== Kat2a, Histone acetyltransferase, Rattus norvegicus [D4ACX5] ==

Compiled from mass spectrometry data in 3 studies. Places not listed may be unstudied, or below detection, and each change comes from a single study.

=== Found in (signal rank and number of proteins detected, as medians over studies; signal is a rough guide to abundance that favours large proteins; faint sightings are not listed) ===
• R28 cells  no. 2200 of 4200 (1 study)
• INS-1E cells  no. 4300 of 10000 (1 study)
• heart primordium  no. 4500 of 7200 (1 study)

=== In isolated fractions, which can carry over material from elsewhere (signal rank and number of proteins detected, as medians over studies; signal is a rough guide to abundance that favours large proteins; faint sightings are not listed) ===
• INS-1E cells, membranes  no. 2600 of 9300 (1 study)

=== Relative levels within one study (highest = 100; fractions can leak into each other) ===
• fractions of INS-1E cells: membranes 100, nucleus 59, whole 48, cytoplasm 16

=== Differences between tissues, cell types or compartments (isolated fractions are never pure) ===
• Rattus norvegicus INS-1E cells; cytoplasm vs total lysate: 4.5x lower (n=3)
• Rattus norvegicus INS-1E cells; membrane fraction vs total lysate: 1.7x higher (n=3)